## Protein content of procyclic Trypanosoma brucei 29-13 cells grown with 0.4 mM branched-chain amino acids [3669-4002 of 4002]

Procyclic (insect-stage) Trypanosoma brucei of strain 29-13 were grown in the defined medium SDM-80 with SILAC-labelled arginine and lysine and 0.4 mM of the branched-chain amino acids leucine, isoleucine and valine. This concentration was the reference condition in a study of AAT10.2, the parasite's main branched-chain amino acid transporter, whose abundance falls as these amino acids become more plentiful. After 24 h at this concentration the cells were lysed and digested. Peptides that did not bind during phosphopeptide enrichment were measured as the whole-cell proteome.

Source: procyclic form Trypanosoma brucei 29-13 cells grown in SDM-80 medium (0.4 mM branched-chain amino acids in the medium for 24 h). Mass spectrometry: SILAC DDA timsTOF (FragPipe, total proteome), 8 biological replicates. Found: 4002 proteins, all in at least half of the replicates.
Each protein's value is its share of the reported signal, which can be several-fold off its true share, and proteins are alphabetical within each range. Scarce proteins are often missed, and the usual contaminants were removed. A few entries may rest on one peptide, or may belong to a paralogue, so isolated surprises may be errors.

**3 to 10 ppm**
gene	accession	name
Tb05.5K5.160	Tb05.5K5.160	Uncharacterized protein
Tb09.v4.0015	Tb09.v4.0015	Uncharacterized protein
Tb11.01.2730	Tb11.01.2730	C2 domain-containing protein
Tb11.v5.0170	Tb11.v5.0170.1-p1	
Tb11.v5.0262	Tb11.v5.0262.1-p1	
Tb11.v5.0264	Tb11.v5.0264.1-p1	
Tb11.v5.0267	Tb11.v5.0267.1-p1	
Tb11.v5.0305	Tb11.v5.0305.1-p1	
Tb11.v5.0426	Tb11.v5.0426.1-p1	
Tb11.v5.0502	Tb11.v5.0502.1-p1	
Tb11.v5.0512	Tb11.v5.0512.1-p1	
Tb11.v5.0631	Tb11.v5.0631.1-p1	
Tb11.v5.0634	Tb11.v5.0634.1-p1	
Tb11.v5.0771	Tb11.v5.0771.1-p1	
Tb11.v5.0792	Tb11.v5.0792.1-p1	
Tb11.v5.0905	Tb11.v5.0905.1-p1	
Tb11.v5.1024	Tb11.v5.1024.1-p1	
TB927.1.1890	Tb927.1.1890	AAA+ ATPase domain-containing protein
TB927.1.3910	Tb927.1.3910	Cdc23 domain-containing protein
Tb927.10.10050	Tb927.10.10050:mRNA-p1	
Tb927.10.10610	Tb927.10.10610:mRNA-p1	
Tb927.10.10690	Tb927.10.10690:mRNA-p1	
Tb927.10.10720	Tb927.10.10720:mRNA-p1	
Tb927.10.10800	Tb927.10.10800:mRNA-p1	
Tb927.10.10840	Tb927.10.10840:mRNA-p1	
Tb927.10.11100	Tb927.10.11100:mRNA-p1	
Tb927.10.11360	Tb927.10.11360:mRNA-p1	
Tb927.10.11410	Tb927.10.11410:mRNA-p1	
Tb927.10.11420	Tb927.10.11420:mRNA-p1	
Tb927.10.11750	Tb927.10.11750:mRNA-p1	
Tb927.10.12060	Tb927.10.12060:mRNA-p1	
Tb927.10.12440	Tb927.10.12440:mRNA-p1	
Tb927.10.12870	Tb927.10.12870:mRNA-p1	
Tb927.10.13020	Tb927.10.13020:mRNA-p1	
Tb927.10.13370	Tb927.10.13370:mRNA-p1	
Tb927.10.13470	Tb927.10.13470:mRNA-p1	
Tb927.10.13520	Tb927.10.13520:mRNA-p1	
Tb927.10.13570	Tb927.10.13570:mRNA-p1	
Tb927.10.13610	Tb927.10.13610:mRNA-p1	
Tb927.10.13760	Tb927.10.13760:mRNA-p1	
Tb927.10.13820	Tb927.10.13820:mRNA-p1	
Tb927.10.14020	Tb927.10.14020:mRNA-p1	
Tb927.10.14280	Tb927.10.14280:mRNA-p1	
Tb927.10.14430	Tb927.10.14430:mRNA-p1	
Tb927.10.14440	Tb927.10.14440:mRNA-p1	
Tb927.10.1520	Tb927.10.1520:mRNA-p1	
Tb927.10.15280	Tb927.10.15280:mRNA-p1	
Tb927.10.15500	Tb927.10.15500:mRNA-p1	
Tb927.10.16020	Tb927.10.16020:mRNA-p1	
Tb927.10.2060	Tb927.10.2060:mRNA-p1	
Tb927.10.2250	Tb927.10.2250:mRNA-p1	
Tb927.10.2340	Tb927.10.2340:mRNA-p1	
Tb927.10.3000	Tb927.10.3000:mRNA-p1	
Tb927.10.3130	Tb927.10.3130:mRNA-p1	
Tb927.10.3160	Tb927.10.3160:mRNA-p1	
Tb927.10.3230	Tb927.10.3230:mRNA-p1	
Tb927.10.3820	Tb927.10.3820:mRNA-p1	
Tb927.10.4050	Tb927.10.4050:mRNA-p1	
Tb927.10.420	Tb927.10.420:mRNA-p1	
Tb927.10.4580	Tb927.10.4580:mRNA-p1	
Tb927.10.5500	Tb927.10.5500:mRNA-p1	
Tb927.10.5660	Tb927.10.5660:mRNA-p1	
Tb927.10.5780	Tb927.10.5780:mRNA-p1	
Tb927.10.5910	Tb927.10.5910:mRNA-p1	
Tb927.10.5980	Tb927.10.5980:mRNA-p1	
Tb927.10.6990	Tb927.10.6990:mRNA-p1	
Tb927.10.7070	Tb927.10.7070:mRNA-p1	
Tb927.10.7140	Tb927.10.7140:mRNA-p1	
Tb927.10.7300	Tb927.10.7300:mRNA-p1	
Tb927.10.750	Tb927.10.750:mRNA-p1	
Tb927.10.7760	Tb927.10.7760:mRNA-p1	
Tb927.10.7830	Tb927.10.7830:mRNA-p1	
Tb927.10.7940	Tb927.10.7940:mRNA-p1	
Tb927.10.800	Tb927.10.800:mRNA-p1	
Tb927.10.8070	Tb927.10.8070:mRNA-p1	
Tb927.10.9860	Tb927.10.9860:mRNA-p1	
Tb927.11.10390	Tb927.11.10390:mRNA-p1	
Tb927.11.1040	Tb927.11.1040:mRNA-p1	
Tb927.11.10720	Tb927.11.10720:mRNA-p1	
Tb927.11.10820	Tb927.11.10820:mRNA-p1	
Tb927.11.10970	Tb927.11.10970:mRNA-p1	
Tb927.11.11200	Tb927.11.11200:mRNA-p1	
Tb927.11.12490	Tb927.11.12490:mRNA-p1	
Tb927.11.12870	Tb927.11.12870:mRNA-p1	
Tb927.11.1340	Tb927.11.1340:mRNA-p1	
Tb927.11.13460	Tb927.11.13460:mRNA-p1	
Tb927.11.13560	Tb927.11.13560:mRNA-p1	
Tb927.11.13980	Tb927.11.13980:mRNA-p1	
Tb927.11.14450	Tb927.11.14450:mRNA-p1	
Tb927.11.14850	Tb927.11.14850:mRNA-p1	
Tb927.11.15080	Tb927.11.15080:mRNA-p1	
Tb927.11.15520	Tb927.11.15520:mRNA-p1	
Tb927.11.16050	Tb927.11.16050:mRNA-p1	
Tb927.11.16140	Tb927.11.16140:mRNA-p1	
Tb927.11.16330	Tb927.11.16330:mRNA-p1	
Tb927.11.16430	Tb927.11.16430:mRNA-p1	
Tb927.11.1650	Tb927.11.1650:mRNA-p1	
Tb927.11.1720	Tb927.11.1720:mRNA-p1	
Tb927.11.1730	Tb927.11.1730:mRNA-p1	
Tb927.11.1800	Tb927.11.1800:mRNA-p1	
Tb927.11.2000	Tb927.11.2000:mRNA-p1	
Tb927.11.2830	Tb927.11.2830:mRNA-p1	
Tb927.11.2860	Tb927.11.2860:mRNA-p1	
Tb927.11.3390	Tb927.11.3390:mRNA-p1	
Tb927.11.350	Tb927.11.350:mRNA-p1	
Tb927.11.3910	Tb927.11.3910:mRNA-p1	
Tb927.11.3930	Tb927.11.3930:mRNA-p1	
Tb927.11.4040	Tb927.11.4040:mRNA-p1	
Tb927.11.4240	Tb927.11.4240:mRNA-p1	
Tb927.11.4500	Tb927.11.4500:mRNA-p1	
Tb927.11.4570	Tb927.11.4570:mRNA-p1	
Tb927.11.4930	Tb927.11.4930:mRNA-p1	
Tb927.11.5350	Tb927.11.5350:mRNA-p1	
Tb927.11.5560	Tb927.11.5560:mRNA-p1	
Tb927.11.5730	Tb927.11.5730:mRNA-p1	
Tb927.11.5890	Tb927.11.5890:mRNA-p1	
Tb927.11.590	Tb927.11.590:mRNA-p1	
Tb927.11.5900	Tb927.11.5900:mRNA-p1	
Tb927.11.6080	Tb927.11.6080:mRNA-p1	
Tb927.11.6290	Tb927.11.6290:mRNA-p1	
Tb927.11.6840	Tb927.11.6840:mRNA-p1	
Tb927.11.7050	Tb927.11.7050:mRNA-p1	
Tb927.11.7390	Tb927.11.7390:mRNA-p1	
Tb927.11.7770	Tb927.11.7770:mRNA-p1	
Tb927.11.7790	Tb927.11.7790:mRNA-p1	
Tb927.11.7930	Tb927.11.7930:mRNA-p1	
Tb927.11.8150	Tb927.11.8150:mRNA-p1	
Tb927.11.8860	Tb927.11.8860:mRNA-p1	
Tb927.11.8900	Tb927.11.8900:mRNA-p1	
Tb927.11.8920	Tb927.11.8920:mRNA-p1	
Tb927.2.2140	Tb927.2.2140:mRNA-p1	
Tb927.2.2260	Tb927.2.2260:mRNA-p1	
Tb927.2.2370	Tb927.2.2370:mRNA-p1	
Tb927.2.2860	Tb927.2.2860:mRNA-p1	
Tb927.2.4000	Tb927.2.4000:mRNA-p1	
Tb927.2.4380	Tb927.2.4380:mRNA-p1	
Tb927.2.4460	Tb927.2.4460:mRNA-p1	
Tb927.2.4780	Tb927.2.4780:mRNA-p1	
Tb927.2.5120	Tb927.2.5120:mRNA-p1	
Tb927.2.5530	Tb927.2.5530:mRNA-p1	
Tb927.2.6100	Tb927.2.6100:mRNA-p1	
Tb927.3.2810	Tb927.3.2810:mRNA-p1	
Tb927.3.3050	Tb927.3.3050:mRNA-p1	
Tb927.3.3150	Tb927.3.3150:mRNA-p1	
Tb927.3.3340	Tb927.3.3340:mRNA-p1	
Tb927.3.3640	Tb927.3.3640:mRNA-p1	
Tb927.3.3840	Tb927.3.3840:mRNA-p1	
Tb927.3.4350	Tb927.3.4350:mRNA-p1	
Tb927.3.4440	Tb927.3.4440:mRNA-p1	
Tb927.3.4510	Tb927.3.4510:mRNA-p1	
Tb927.3.4650	Tb927.3.4650:mRNA-p1	
Tb927.3.4800	Tb927.3.4800:mRNA-p1	
Tb927.3.4860	Tb927.3.4860:mRNA-p1	
Tb927.3.5270	Tb927.3.5270:mRNA-p1	
Tb927.3.5330	Tb927.3.5330:mRNA-p1	
Tb927.3.790	Tb927.3.790:mRNA-p1	
Tb927.4.1120	Tb927.4.1120:mRNA-p1	
Tb927.4.1260	Tb927.4.1260:mRNA-p1	
Tb927.4.1470	Tb927.4.1470:mRNA-p1	
Tb927.4.1600	Tb927.4.1600:mRNA-p1	
Tb927.4.1960	Tb927.4.1960:mRNA-p1	
Tb927.4.2320	Tb927.4.2320:mRNA-p1	
Tb927.4.2440	Tb927.4.2440:mRNA-p1	
Tb927.4.2620	Tb927.4.2620:mRNA-p1	
Tb927.4.2910	Tb927.4.2910:mRNA-p1	
Tb927.4.2920	Tb927.4.2920:mRNA-p1	
Tb927.4.3330	Tb927.4.3330:mRNA-p1	
Tb927.4.4030	Tb927.4.4030:mRNA-p1	
Tb927.4.4230	Tb927.4.4230:mRNA-p1	
Tb927.4.5160	Tb927.4.5160:mRNA-p1	
Tb927.4.610	Tb927.4.610:mRNA-p1	
Tb927.4.800	Tb927.4.800:mRNA-p1	
Tb927.5.1270	Tb927.5.1270:mRNA-p1	
Tb927.5.1870	Tb927.5.1870:mRNA-p1	
Tb927.5.2030	Tb927.5.2030:mRNA-p1	
Tb927.5.2120	Tb927.5.2120:mRNA-p1	
Tb927.5.2690	Tb927.5.2690:mRNA-p1	
Tb927.5.2730	Tb927.5.2730:mRNA-p1	
Tb927.5.3060	Tb927.5.3060:mRNA-p1	
Tb927.5.3140	Tb927.5.3140:mRNA-p1	
Tb927.5.3220	Tb927.5.3220:mRNA-p1	
Tb927.5.3270	Tb927.5.3270:mRNA-p1	
Tb927.5.3370	Tb927.5.3370:mRNA-p1	
Tb927.5.3600	Tb927.5.3600.1:mRNA-p1	
Tb927.5.3630	Tb927.5.3630:mRNA-p1	
Tb927.5.3700	Tb927.5.3700:mRNA-p1	
Tb927.5.3730	Tb927.5.3730:mRNA-p1	
Tb927.5.4060	Tb927.5.4060:mRNA-p1	
Tb927.5.750	Tb927.5.750:mRNA-p1	
Tb927.5.920	Tb927.5.920:mRNA-p1	
Tb927.6.1730	Tb927.6.1730:mRNA-p1	
Tb927.6.1970	Tb927.6.1970:mRNA-p1	
Tb927.6.2070	Tb927.6.2070:mRNA-p1	
Tb927.6.2120	Tb927.6.2120:mRNA-p1	
Tb927.6.2470	Tb927.6.2470:mRNA-p1	
Tb927.6.2660	Tb927.6.2660:mRNA-p1	
Tb927.6.2910	Tb927.6.2910:mRNA-p1	
Tb927.6.2970	Tb927.6.2970:mRNA-p1	
Tb927.6.3570	Tb927.6.3570:mRNA-p1	
Tb927.6.3600	Tb927.6.3600:mRNA-p1	
Tb927.6.3610	Tb927.6.3610:mRNA-p1	
Tb927.6.3900	Tb927.6.3900:mRNA-p1	
Tb927.6.3920	Tb927.6.3920:mRNA-p1	
Tb927.6.4030	Tb927.6.4030:mRNA-p1	
Tb927.6.410	Tb927.6.410:mRNA-p1	
Tb927.6.4470	A5HNV6	Inactive S-adenosylmethionine decarboxylase prozyme
Tb927.6.4680	Tb927.6.4680:mRNA-p1	
Tb927.6.820	Tb927.6.820:mRNA-p1	
Tb927.7.1580	Tb927.7.1580:mRNA-p1	
Tb927.7.1640	Tb927.7.1640:mRNA-p1	
Tb927.7.1770	Tb927.7.1770:mRNA-p1	
Tb927.7.1800	Tb927.7.1800:mRNA-p1	
Tb927.7.3010	Tb927.7.3010:mRNA-p1	
Tb927.7.310	Tb927.7.310:mRNA-p1	
Tb927.7.3340	Tb927.7.3340:mRNA-p1	
Tb927.7.3820	Tb927.7.3820:mRNA-p1	
Tb927.7.3890	Tb927.7.3890.1:mRNA-p1	
Tb927.7.3960	Tb927.7.3960:mRNA-p1	
Tb927.7.4680	Tb927.7.4680:mRNA-p1	
Tb927.7.5290	Tb927.7.5290:mRNA-p1	
Tb927.7.5590	Tb927.7.5590:mRNA-p1	
Tb927.7.5610	Tb927.7.5610:mRNA-p1	
Tb927.7.600	Tb927.7.600:mRNA-p1	
Tb927.7.6610	Tb927.7.6610:mRNA-p1	
Tb927.7.6820	Tb927.7.6820:mRNA-p1	
Tb927.7.6920	Tb927.7.6920:mRNA-p1	
Tb927.7.7000	Tb927.7.7000:mRNA-p1	
Tb927.7.7110	Tb927.7.7110.2:mRNA-p1	
Tb927.7.7170	Tb927.7.7170:mRNA-p1	
Tb927.7.7240	Tb927.7.7240:mRNA-p1	
Tb927.7.7380	Tb927.7.7380:mRNA-p1	
Tb927.7.7400	Tb927.7.7400:mRNA-p1	
Tb927.8.1060	Tb927.8.1060:mRNA-p1	
Tb927.8.1480	Tb927.8.1480:mRNA-p1	
Tb927.8.1680	Tb927.8.1680:mRNA-p1	
Tb927.8.1850	Tb927.8.1850:mRNA-p1	
Tb927.8.2380	Tb927.8.2380:mRNA-p1	
Tb927.8.2650	Tb927.8.2650:mRNA-p1	
Tb927.8.2720	Tb927.8.2720:mRNA-p1	
Tb927.8.2980	Tb927.8.2980:mRNA-p1	
Tb927.8.3200	Tb927.8.3200:mRNA-p1	
Tb927.8.4250	Tb927.8.4250:mRNA-p1	
Tb927.8.4620	Tb927.8.4620:mRNA-p1	
Tb927.8.5150	Tb927.8.5150:mRNA-p1	
Tb927.8.5170	Tb927.8.5170:mRNA-p1	
Tb927.8.5300	Tb927.8.5300:mRNA-p1	
Tb927.8.5540	Tb927.8.5540:mRNA-p1	
Tb927.8.590	Tb927.8.590:mRNA-p1	
Tb927.8.5950	Tb927.8.5950:mRNA-p1	
Tb927.8.6410	Tb927.8.6410:mRNA-p1	
Tb927.8.6530	Tb927.8.6530:mRNA-p1	
Tb927.8.6830	Tb927.8.6830:mRNA-p1	
Tb927.8.7080	Tb927.8.7080:mRNA-p1	
Tb927.8.7190	Tb927.8.7190:mRNA-p1	
Tb927.8.8020	Tb927.8.8020:mRNA-p1	
Tb927.8.8230	Tb927.8.8230:mRNA-p1	
Tb927.9.10960	Tb927.9.10960:mRNA-p1	
Tb927.9.11040	Tb927.9.11040:mRNA-p1	
Tb927.9.11500	Tb927.9.11500:mRNA-p1	
Tb927.9.11660	Tb927.9.11660:mRNA-p1	
Tb927.9.12380	Tb927.9.12380:mRNA-p1	
Tb927.9.14030	Tb927.9.14030:mRNA-p1	
Tb927.9.2310	Tb927.9.2310:mRNA-p1	
Tb927.9.2420	Tb927.9.2420:mRNA-p1	
Tb927.9.3470	Tb927.9.3470:mRNA-p1	
Tb927.9.4450	Tb927.9.4450:mRNA-p1	
Tb927.9.4990	Tb927.9.4990:mRNA-p1	
Tb927.9.5330	Tb927.9.5330:mRNA-p1	
Tb927.9.6010	Tb927.9.6010:mRNA-p1	
Tb927.9.6450	Tb927.9.6450:mRNA-p1	
Tb927.9.6910	Tb927.9.6910:mRNA-p1	
Tb927.9.8350	Tb927.9.8350:mRNA-p1	
Tb927.9.9090	Tb927.9.9090:mRNA-p1	
Tb927.9.9960	Tb927.9.9960:mRNA-p1	

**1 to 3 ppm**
symbol	accession	protein name
SIR2rp3	Q584D5	NAD-dependent protein deacylase SIR2rp3
Tb10.v4.0034	Tb10.v4.0034:mRNA-p1	
TB927.1.1840	Tb927.1.1840	Uncharacterized protein
TB927.1.4280	Tb927.1.4280	PDZ domain-containing protein
TB927.1.4410	Tb927.1.4410	CSD domain-containing protein
Tb927.10.11600	Tb927.10.11600:mRNA-p1	
Tb927.10.11690	Tb927.10.11690:mRNA-p1	
Tb927.10.12450	Tb927.10.12450:mRNA-p1	
Tb927.10.13250	Tb927.10.13250:mRNA-p1	
Tb927.10.13580	Tb927.10.13580:mRNA-p1	
Tb927.10.2130	Tb927.10.2130:mRNA-p1	
Tb927.10.6450	Tb927.10.6450:mRNA-p1	
Tb927.10.6480	Tb927.10.6480:mRNA-p1	
Tb927.10.8580	Tb927.10.8580:mRNA-p1	
Tb927.11.10710	Tb927.11.10710:mRNA-p1	
Tb927.11.11880	Tb927.11.11880:mRNA-p1	
Tb927.11.12640	Tb927.11.12640:mRNA-p1	
Tb927.11.15280	Tb927.11.15280:mRNA-p1	
Tb927.11.16640	Tb927.11.16640:mRNA-p1	
Tb927.11.2010	Tb927.11.2010:mRNA-p1	
Tb927.11.2180	Tb927.11.2180:mRNA-p1	
Tb927.11.3430	Tb927.11.3430:mRNA-p1	
Tb927.11.4400	Tb927.11.4400:mRNA-p1	
Tb927.11.4940	Tb927.11.4940:mRNA-p1	
Tb927.11.5480	Tb927.11.5480:mRNA-p1	
Tb927.11.8165	Tb927.11.8165:mRNA-p1	
Tb927.2.1760	Tb927.2.1760:mRNA-p1	
Tb927.2.3660	Tb927.2.3660:mRNA-p1	
Tb927.2.4090	Tb927.2.4090:mRNA-p1	
Tb927.2.5260	Tb927.2.5260:mRNA-p1	
Tb927.2.5950	Tb927.2.5950:mRNA-p1	
Tb927.3.1860	Tb927.3.1860:mRNA-p1	
Tb927.3.2390	Tb927.3.2390:mRNA-p1	
Tb927.3.4950	Tb927.3.4950:mRNA-p1	
Tb927.4.3410	Tb927.4.3410:mRNA-p1	
Tb927.4.4720	Tb927.4.4720:mRNA-p1	
Tb927.4.5310	Tb927.4.5310:mRNA-p1	
Tb927.5.1320	Tb927.5.1320:mRNA-p1	
Tb927.5.3650	Tb927.5.3650:mRNA-p1	
Tb927.5.3870	Tb927.5.3870:mRNA-p1	
Tb927.5.690	Tb927.5.690:mRNA-p1	
Tb927.6.4160	Tb927.6.4160.2:mRNA-p1	
Tb927.7.1620	Tb927.7.1620:mRNA-p1	
Tb927.7.2490	Tb927.7.2490:mRNA-p1	
Tb927.7.3090	Tb927.7.3090:mRNA-p1	
Tb927.7.7320	Tb927.7.7320:mRNA-p1	
Tb927.8.2870	Tb927.8.2870:mRNA-p1	
Tb927.8.2950	Tb927.8.2950:mRNA-p1	
Tb927.8.4560	Tb927.8.4560:mRNA-p1	
Tb927.8.720	Tb927.8.720:mRNA-p1	
Tb927.8.7470	Tb927.8.7470:mRNA-p1	
Tb927.9.4300	Tb927.9.4300:mRNA-p1	
Tb927.9.7800	Tb927.9.7800:mRNA-p1	
Tb927.9.8760	Tb927.9.8760:mRNA-p1	

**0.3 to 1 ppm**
gene name	accession
Tb927.10.5900	Tb927.10.5900:mRNA-p1
Tb927.10.6540	Tb927.10.6540:mRNA-p1
Tb927.11.7570	Tb927.11.7570:mRNA-p1
Tb927.3.4740	Tb927.3.4740:mRNA-p1
Tb927.4.910	Tb927.4.910.2:mRNA-p1
Tb927.8.2800	Tb927.8.2800:mRNA-p1